Title: Pseudomonas aeruginosa PA14_65160 Putative membrane protein

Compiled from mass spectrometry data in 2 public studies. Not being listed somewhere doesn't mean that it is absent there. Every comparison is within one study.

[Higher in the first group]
- Pseudomonas aeruginosa UCBPP-PA14 cells in MOPS minimal medium; nutrient-replete growth vs 48 h nitrogen starvation: 1.9-fold (n=4)

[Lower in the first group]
- Pseudomonas aeruginosa PA14 liquid cultures; 6 h vs 1 h of growth: 2.2-fold (n=4)
- Pseudomonas aeruginosa PA14 liquid cultures; 10 h vs 1 h of growth: 2-fold (n=4)